# TG 18:3_28:0

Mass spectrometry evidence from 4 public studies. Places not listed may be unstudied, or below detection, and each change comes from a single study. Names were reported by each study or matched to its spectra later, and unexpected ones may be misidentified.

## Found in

* blood plasma (Homo sapiens); 3 studies
* liver (Mus musculus); 1 study

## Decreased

* liver of adult male mice | chronic 10% CCl4 vs olive oil control | 5.8x (n=6)